pabB, aminodeoxychorismate synthase in Pseudomonas aeruginosa [Q9I2Y1]

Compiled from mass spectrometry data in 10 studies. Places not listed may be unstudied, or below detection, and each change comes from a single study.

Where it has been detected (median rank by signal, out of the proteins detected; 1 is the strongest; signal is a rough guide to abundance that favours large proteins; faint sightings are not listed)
- cultured cells (Pseudomonas aeruginosa with Pseudomonas phage phiKZ) [#1600 of 3000 (2 studies, 1200 to 2000)]
- cultured cells (Pseudomonas aeruginosa with Pseudomonas phage WCHPA-P1) [#1900 of 3400 (1 study)]
- cultured cells [#2000 of 3500 (8 studies, middle half 1900 to 2300)]

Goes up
- nutrient-replete growth vs 48 h nitrogen starvation, in Pseudomonas aeruginosa UCBPP-PA14 cells in MOPS minimal medium: 2.2× (n=4)